Title: Homo sapiens HADH (Hydroxyacyl-coenzyme A dehydrogenase, mitochondrial) (entries 1 to 296 of 1186)

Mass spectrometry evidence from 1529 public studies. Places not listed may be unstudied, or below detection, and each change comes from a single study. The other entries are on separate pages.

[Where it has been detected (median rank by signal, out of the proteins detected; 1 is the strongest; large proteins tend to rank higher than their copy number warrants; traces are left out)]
* occipital artery; rank 33 of 4200 (1 study)
* primary hepatocytes; rank 40 of 4900 (3 studies, 38 to 84)
* right ventricle myocardium; rank 38 of 2600 (1 study)
* temporal artery; rank 50 of 4200 (1 study)
* left atrium; rank 82 of 5300 (1 study)
* NCI-H660 cells; rank 120 of 9500 (1 study)
* jejunal enterocytes; rank 99 of 6200 (1 study)
* interventricular septum; rank 95 of 5400 (1 study)
* colon goblet cells; rank 120 of 6800 (1 study)
* prostate cancer organoids; rank 130 of 7100 (1 study)
* adipocytes; rank 94 of 3700 (2 studies, 29 to 160)
* left ventricle; rank 120 of 5000 (5 studies, 38 to 130)
* hepatocyte spheroids; rank 99 of 3200 (3 studies, 94 to 180)
* right atrium; rank 130 of 5200 (2 studies, 89 to 180)
* hepatocytes; rank 110 of 3500 (7 studies, 39 to 220)
* kidney cortex; rank 130 of 4600 (2 studies, 120 to 140)
* Merkel cell carcinoma xenograft tumor (Homo sapiens with Mus musculus); rank 200 of 11000 (1 study)
* heart left ventricle; rank 110 of 3100 (5 studies, 36 to 130)
* MDA-MB-415 cells; rank 130 of 4000 (1 study)
* jejunal mucosa; rank 160 of 6400 (1 study)
* HEK293T cells (Homo sapiens with Severe acute respiratory syndrome coronavirus 2); rank 150 of 5200 (1 study)
* MKN45 cells; rank 100 of 2400 (1 study)
* liver; rank 160 of 4700 (21 studies, middle half 110 to 240)
* kidney; rank 120 of 2700 (10 studies, middle half 100 to 190)
* VCaP cells; rank 190 of 6300 (2 studies, 110 to 280)
* retinal pigment epithelium; rank 210 of 7100 (1 study)
* brown adipocytes; rank 140 of 3100 (1 study)
* heart; rank 120 of 2400 (6 studies, 99 to 290)
* diffuse intrinsic pontine glioma cells; rank 130 of 2600 (1 study)
* transplanted colon organoids; rank 180 of 4700 (1 study)
* myocardium; rank 140 of 2800 (1 study)
* pancreatic islets; rank 190 of 4700 (3 studies, 25 to 650)
* liver spheroids; rank 170 of 3700 (2 studies, 110 to 230)
* T-ALL cells; rank 190 of 4800 (2 studies, 180 to 200)
* KM12C cells; rank 230 of 6800 (1 study)
* soleus muscle; rank 190 of 4700 (2 studies, 82 to 300)
* HMy2.C1R cells; rank 250 of 7700 (1 study)
* prostate cancer cells; rank 240 of 7100 (3 studies, 170 to 870)
* prostate tumor orthograft (Homo sapiens with Mus musculus); rank 160 of 3000 (1 study)
* NCI-H292 cells; rank 130 of 2000 (1 study)
* terminal ileum; rank 120 of 1500 (1 study)
* pheochromocytoma cells; rank 190 of 3600 (1 study)
* MKL-1 cells (Homo sapiens with Merkel cell polyomavirus); rank 200 of 3900 (1 study)
* 2-cell embryo; rank 250 of 6100 (1 study)
* blastocyst; rank 250 of 5800 (1 study)
* HepaRG cells; rank 150 of 2200 (3 studies, 130 to 210)
* thoracic aorta; rank 270 of 6800 (1 study)
* peripheral blood AML blasts; rank 240 of 5500 (1 study)
* right atrial appendage; rank 210 of 3900 (1 study)
* PeTa cells; rank 210 of 3700 (1 study)
* adrenal medulla; rank 170 of 2400 (1 study)
* HD-MB03 cells; rank 230 of 4300 (2 studies, 140 to 320)
* intestinal epithelial cell monolayers; rank 260 of 5500 (1 study)
* bone marrow; rank 220 of 3800 (2 studies, 170 to 270)
* visceral adipose tissue; rank 170 of 2300 (3 studies, 53 to 200)
* left ventricle myocardium; rank 180 of 2700 (3 studies, 23 to 240)
* peripheral blood leukemia cells; rank 270 of 5600 (3 studies, 220 to 400)
* WaGa cells (Homo sapiens with Merkel cell polyomavirus); rank 230 of 4200 (1 study)
* colorectal tumor; rank 230 of 4000 (5 studies, 190 to 810)
* kidney tubulointerstitium; rank 300 of 6800 (1 study)
* lymphoma cell lines; rank 350 of 9100 (1 study)
* JeKo-1 cells; rank 280 of 5500 (1 study)
* CD34+ hematopoietic stem/progenitor cells; rank 310 of 7000 (1 study)
* colorectal adenoma; rank 270 of 5200 (2 studies, 260 to 270)
* skeletal muscle; rank 170 of 2100 (17 studies, middle half 120 to 200)
* metastatic pancreatic ductal adenocarcinoma tumor; rank 310 of 7000 (1 study)
* AML cells; rank 290 of 6000 (3 studies, 280 to 360)
* germinal vesicle oocytes; rank 290 of 6000 (1 study)
* KG-1a cells; rank 290 of 6000 (1 study)
* KM12SM cells; rank 310 of 6700 (1 study)
* type 1 skeletal muscle fibers; rank 170 of 1900 (1 study)
* ovarian tumor; rank 330 of 7300 (3 studies, 320 to 1000)
* AML blasts; rank 290 of 5800 (2 studies, 280 to 310)
* subcutaneous adipose tissue; rank 210 of 3100 (4 studies, 59 to 270)
* skeletal muscle fibers; rank 180 of 2200 (7 studies, 50 to 320)
* muscle-tendon tissue; rank 210 of 3000 (1 study)
* choroid plexus organoids; rank 310 of 6300 (1 study)
* Huh7 xenograft tumor (Homo sapiens with Mus musculus); rank 260 of 4400 (1 study)
* kidney tubules; rank 280 of 5000 (1 study)
* colorectal cancer organoids; rank 270 of 4600 (4 studies, 120 to 380)
* OPM-2 cells; rank 360 of 8100 (1 study)
* HCC1937 cells; rank 260 of 4100 (1 study)
* iPSC-derived midbrain progenitor cells; rank 340 of 6700 (1 study)
* pericytes; rank 340 of 6500 (1 study)
* N/TERT-1 keratinocytes; rank 350 of 6900 (1 study)
* iPSC-derived cardioids; rank 280 of 4600 (1 study)
* ileum; rank 250 of 3500 (1 study)
* SEM cells; rank 380 of 8100 (1 study)
* BT-474 cells; rank 330 of 5800 (4 studies, 240 to 370)
* U1 cells (Homo sapiens with Human immunodeficiency virus 1); rank 340 of 6400 (1 study)
* differentiated neurons; rank 240 of 3200 (1 study)
* type 2 skeletal muscle fibers; rank 190 of 1900 (1 study)
* MM.1S cells; rank 330 of 5600 (8 studies, middle half 300 to 450)
* skin tumor; rank 260 of 3500 (2 studies, 220 to 310)
* acute myeloid leukemia cells; rank 300 of 4300 (1 study)
* liver metastasis; rank 380 of 7000 (1 study)
* paraganglioma; rank 280 of 3500 (1 study)
* MOLT-4 cells; rank 350 of 5600 (2 studies, 310 to 390)
* mammary xenograft tumor (Homo sapiens with Mus musculus); rank 430 of 8100 (1 study)
* iPSC-derived astrocytes; rank 390 of 6800 (4 studies, 240 to 780)
* HCC827 cells; rank 320 of 4500 (2 studies, 230 to 410)
* KMS-34 cells; rank 330 of 4700 (1 study)
* Kasumi-1 cells; rank 320 of 4500 (3 studies, 300 to 340)
* synovial membrane; rank 400 of 7000 (1 study)
* KCNR cells; rank 460 of 8700 (1 study)
* pelvis bone marrow; rank 360 of 5500 (1 study)
* MAST109 cells; rank 460 of 8700 (1 study)
* MKN cells; rank 240 of 2200 (1 study)
* stem cell-derived cardiomyocyte aggregates; rank 320 of 4000 (1 study)
* mobilized peripheral blood CD34+ cells; rank 460 of 8300 (1 study)
* patient-derived tumoroids; rank 410 of 6600 (1 study)
* cultured adipocytes; rank 390 of 6000 (1 study)
* LNCaP cells; rank 360 of 5000 (8 studies, middle half 260 to 610)
* KURAMOCHI cells; rank 370 of 5100 (1 study)
* KARPAS-45 cells; rank 300 of 3400 (1 study)
* medulloblastoma; rank 450 of 7700 (2 studies, 370 to 540)
* ML-2 cells; rank 390 of 5800 (1 study)
* iPSC-derived cardiac cells; rank 430 of 6800 (1 study)
* induced hepatocytes; rank 400 of 5900 (1 study)
* low-grade serous ovarian carcinoma cell lines; rank 390 of 5500 (1 study)
* pericytes (Homo sapiens with Severe acute respiratory syndrome coronavirus 2); rank 420 of 6500 (1 study)
* pericytes (Homo sapiens with Human immunodeficiency virus 1 with Severe acute respiratory syndrome coronavirus 2); rank 420 of 6500 (1 study)
* iPSC-derived macrophages; rank 350 of 4500 (4 studies, 200 to 580)
* colon mucosa; rank 320 of 3700 (4 studies, 130 to 500)
* hepatocyte-like cells; rank 300 of 3300 (1 study)
* ascending colon; rank 250 of 2300 (1 study)
* Mast97 cells; rank 490 of 8700 (1 study)
* jejunal enteroids; rank 440 of 6700 (1 study)
* GP2d cells; rank 420 of 6200 (1 study)
* carotid artery; rank 250 of 2200 (1 study)
* proximal tubular epithelial cells; rank 440 of 6400 (1 study)
* KM12L4a cells; rank 410 of 5600 (1 study)
* astrocytes (Homo sapiens with Human immunodeficiency virus 1 with Severe acute respiratory syndrome coronavirus 2); rank 410 of 5600 (1 study)
* NUGC-4 cells; rank 270 of 2300 (1 study)
* 293T cells (Homo sapiens with Severe acute respiratory syndrome coronavirus 2); rank 490 of 7600 (1 study)
* anterior lens capsule; rank 420 of 5500 (1 study)
* enteroids; rank 450 of 6300 (1 study)
* proximal colon; rank 220 of 1600 (1 study)
* RS4;11 cells; rank 430 of 5800 (1 study)
* amygdala; rank 230 of 1700 (1 study)
* SK-MEL-239 cells; rank 390 of 4700 (1 study)
* TT cells; rank 510 of 8100 (1 study)
* ileal surface epithelium; rank 190 of 1100 (1 study)
* Ishikawa cells; rank 430 of 5400 (2 studies, 240 to 620)
* Jurkat cells; rank 440 of 5600 (19 studies, middle half 300 to 560)
* MM6 cells; rank 450 of 5900 (1 study)
* peripheral blood leukocytes; rank 370 of 4100 (1 study)
* pancreatic duct-like organoids; rank 420 of 5200 (2 studies, 300 to 550)
* ME-1 cells; rank 450 of 5800 (1 study)
* CD34+ bone marrow cells; rank 380 of 4100 (1 study)
* HEK293A cells; rank 400 of 4400 (1 study)
* olfactory bulb; rank 330 of 3000 (2 studies, 290 to 370)
* leukemic stem/progenitor cells; rank 530 of 7800 (1 study)
* pancreatic neuroendocrine neoplasm; rank 500 of 7000 (1 study)
* colon; rank 400 of 4300 (9 studies, middle half 330 to 680)
* medulloblastoma tumor; rank 560 of 8300 (1 study)
* cardiac organoids; rank 440 of 5200 (2 studies, 380 to 510)
* iPSC-derived endothelial cells; rank 500 of 6700 (1 study)
* Ewing sarcoma xenograft tumors (Homo sapiens with Mus musculus); rank 460 of 5600 (1 study)
* telencephalic organoids; rank 470 of 5900 (1 study)
* H441 cells; rank 540 of 7600 (3 studies, 460 to 620)
* Mono-Mac-6 cells; rank 480 of 6000 (1 study)
* memory T cells; rank 460 of 5500 (1 study)
* RPMI-8226 cells; rank 440 of 4900 (3 studies, 390 to 530)
* exocrine pancreas; rank 480 of 5800 (2 studies, 430 to 520)
* left atrial appendage; rank 290 of 2200 (1 study)
* EOL-1 cells; rank 490 of 5900 (1 study)
* glioblastoma stem cells; rank 340 of 2900 (2 studies, 200 to 490)
* chronic lymphocytic leukemia cells; rank 400 of 3800 (3 studies, 380 to 420)
* naive T cells; rank 470 of 5400 (1 study)
* OE19 cells; rank 360 of 3200 (1 study)
* hepatic progenitor cells; rank 370 of 3400 (1 study)
* vertebra; rank 490 of 5700 (1 study)
* PLB-985 cells; rank 500 of 5900 (1 study)
* valve interstitial cells; rank 560 of 7600 (1 study)
* HSMM-C3 cells; rank 420 of 4100 (1 study)
* LM3 cells; rank 470 of 5300 (1 study)
* ALL-SIL cells; rank 370 of 3300 (1 study)
* OV231 cells; rank 550 of 7200 (1 study)
* dorsolateral prefrontal cortex; rank 350 of 2800 (1 study)
* LP-1 cells; rank 590 of 8100 (1 study)
* hippocampal graft (Homo sapiens with Mus musculus); rank 570 of 7600 (1 study)
* SK-BR-3 cells; rank 490 of 5600 (3 studies, 150 to 960)
* BT-20 cells; rank 510 of 6000 (2 studies, 250 to 780)
* adrenal gland; rank 520 of 6300 (3 studies, 97 to 540)
* dermal interstitial fluid; rank 240 of 1300 (1 study)
* HSC-6 cells; rank 380 of 3200 (1 study)
* endometrium; rank 420 of 4000 (1 study)
* astrocytes (Homo sapiens with Severe acute respiratory syndrome coronavirus 2); rank 500 of 5600 (1 study)
* vertebra bone marrow; rank 490 of 5400 (1 study)
* neural progenitor cells; rank 500 of 5700 (5 studies, 490 to 970)
* urinary bladder; rank 370 of 3100 (2 studies, 150 to 590)
* microglia; rank 570 of 7200 (1 study)
* distal colon; rank 270 of 1600 (1 study)
* nasal epithelium ALI culture (Homo sapiens with Severe acute respiratory syndrome coronavirus 2); rank 440 of 4300 (1 study)
* bronchoalveolar lavage fluid; rank 460 of 4600 (1 study)
* Ewing sarcoma cells; rank 580 of 7300 (1 study)
* ventricular zone; rank 350 of 2600 (1 study)
* MFM223 and MDA-MB-231 cells; rank 570 of 6900 (1 study)
* Calu-3 cells; rank 590 of 7400 (2 studies, 300 to 880)
* CD4+ CAR-T cells; rank 490 of 5100 (1 study)
* SCC-25 cells; rank 390 of 3300 (1 study)
* SaOS-2 cells; rank 580 of 7000 (1 study)
* neuroepithelial stem cells; rank 400 of 3200 (1 study)
* skin-derived mast cells; rank 440 of 4100 (1 study)
* pelvis; rank 520 of 5400 (1 study)
* T47D cells; rank 460 of 4300 (8 studies, middle half 360 to 590)
* nasal epithelium ALI culture; rank 460 of 4300 (1 study)
* THP-1 cells (Homo sapiens with Semliki Forest virus); rank 500 of 4900 (1 study)
* LS1034 cells; rank 630 of 7900 (1 study)
* rectal cancer; rank 450 of 4000 (1 study)
* Huh7 cells (Homo sapiens with MERS coronavirus); rank 590 of 6900 (1 study)
* iPSC-derived cardiomyocytes; rank 490 of 4600 (8 studies, middle half 380 to 730)
* skin organoid epidermis; rank 610 of 7100 (1 study)
* hESC-derived organoids; rank 610 of 7200 (1 study)
* OCI-AML2 cells; rank 530 of 5200 (2 studies, 520 to 530)
* LGG275 astrocytoma cells; rank 530 of 5300 (1 study)
* OVCAR-3 cells; rank 620 of 7300 (3 studies, 370 to 970)
* double-positive cells; rank 550 of 5800 (1 study)
* colon organoids; rank 420 of 3300 (3 studies, 220 to 660)
* peripheral blood mononuclear cells; rank 570 of 5900 (5 studies, 420 to 1000)
* LS180 cells; rank 780 of 11000 (1 study)
* hippocampus; rank 480 of 4100 (3 studies, 360 to 1200)
* liver microtissues; rank 270 of 1300 (1 study)
* COR-L24 cells; rank 690 of 8500 (1 study)
* dentate gyrus; rank 530 of 4900 (1 study)
* bone marrow leukemic blasts; rank 350 of 2200 (1 study)
* PL-21 cells; rank 580 of 5700 (1 study)
* tumor-associated macrophages; rank 520 of 4700 (2 studies, 240 to 800)
* middle temporal gyrus; rank 440 of 3200 (1 study)
* prostate; rank 390 of 2500 (4 studies, 320 to 750)
* Huh7 cells (Homo sapiens with SARS coronavirus); rank 620 of 6500 (1 study)
* 22Rv1 cells; rank 550 of 5100 (9 studies, middle half 460 to 580)
* OCI-AML5 cells; rank 600 of 5900 (1 study)
* RMG-1 cells; rank 390 of 2500 (1 study)
* AMO-1 cells; rank 490 of 3900 (2 studies, 320 to 660)
* limbal epithelial stem cells; rank 500 of 4100 (1 study)
* KM12 cells; rank 580 of 5500 (2 studies, 210 to 950)
* skull bone marrow; rank 520 of 4300 (1 study)
* Panc 10.05 cells; rank 590 of 5500 (1 study)
* articular chondrocytes; rank 680 of 7200 (1 study)
* 293T cells; rank 580 of 5400 (2 studies, 500 to 670)
* PEER cells; rank 460 of 3400 (1 study)
* SeAx cells; rank 470 of 3500 (1 study)
* synovial fibroblasts; rank 620 of 6000 (1 study)
* olfactory mucosa; rank 460 of 3300 (1 study)
* sensorimotor cortex; rank 460 of 3200 (1 study)
* patient-derived glioblastoma cells; rank 520 of 4100 (1 study)
* brainstem organoids; rank 440 of 3000 (1 study)
* bile duct; rank 550 of 4600 (1 study)
* olfactory neuroepithelial cells; rank 440 of 2900 (1 study)
* HepG2 cells; rank 630 of 5800 (21 studies, middle half 500 to 710)
* breast; rank 390 of 2300 (6 studies, 280 to 680)
* ABC-1 cells; rank 480 of 3300 (1 study)
* Capan-2 cells; rank 400 of 2400 (3 studies, 390 to 1100)
* KYSE-270 cells; rank 760 of 8300 (1 study)
* cerebral cortex; rank 620 of 5500 (5 studies, 550 to 1100)
* Burkitt lymphoma tumor; rank 580 of 4900 (1 study)
* cerebral organoids; rank 610 of 5400 (9 studies, middle half 580 to 760)
* Huh7 cells (Homo sapiens with Severe acute respiratory syndrome coronavirus 2); rank 650 of 5900 (2 studies, 400 to 890)
* HAP1 cells; rank 710 of 7000 (12 studies, middle half 600 to 1000)
* cardiac microtissue; rank 480 of 3300 (1 study)
* platelets; rank 470 of 3100 (7 studies, 350 to 1700)
* colon submucosa/wall; rank 470 of 3000 (1 study)
* HEK293T cells; rank 620 of 5300 (46 studies, middle half 470 to 850)
* SH-SY5Y cells; rank 720 of 7100 (15 studies, middle half 640 to 970)
* HEK293 Flp-In cells; rank 790 of 8400 (1 study)
* ovary; rank 520 of 3600 (2 studies, 510 to 520)
* SK-N-BE(2)-C cells; rank 590 of 4700 (1 study)
* SK-N-BE(2) cells; rank 700 of 6600 (2 studies, 610 to 780)
* CD4+ T cells; rank 620 of 5200 (4 studies, 440 to 770)
* gastric cancer cell lines; rank 750 of 7500 (1 study)
* U937 cells; rank 640 of 5400 (6 studies, 430 to 790)
* HPB-ALL cells; rank 500 of 3200 (1 study)
* neurons; rank 660 of 5800 (1 study)
* H292 cells; rank 360 of 1700 (1 study)
* substantia nigra; rank 610 of 4800 (3 studies, 320 to 1200)
* SUP-T1 cells; rank 460 of 2700 (2 studies, 370 to 540)
* organotypic epidermis; rank 720 of 6700 (1 study)
* sperm; rank 510 of 3300 (8 studies, middle half 410 to 610)
* Flp-In 293 cells; rank 770 of 7700 (1 study)
* iPSC-derived retinal pigment epithelium; rank 770 of 7600 (1 study)
* femoral artery; rank 540 of 3600 (1 study)
* OCI-Ly1 cells; rank 800 of 7900 (1 study)
* iPSC-derived midbrain dopaminergic neurons; rank 740 of 6800 (2 studies, 580 to 900)
* H460 cells; rank 620 of 4800 (2 studies, 370 to 870)
* MOLT-16 cells; rank 520 of 3400 (1 study)
* OMM2.3 cells; rank 510 of 3300 (1 study)
* tumor; rank 710 of 6200 (1 study)
* SW1463 cells; rank 840 of 8600 (1 study)
* brain; rank 620 of 4700 (5 studies, 65 to 1400)
* B cells; rank 480 of 2900 (3 studies, 480 to 850)
* LNCaP AI cells; rank 740 of 6700 (1 study)
* CCRF-CEM cells; rank 540 of 3600 (1 study)
* granulosa cells; rank 570 of 4000 (4 studies, 290 to 1600)
* Ramos cells; rank 610 of 4500 (5 studies, 490 to 780)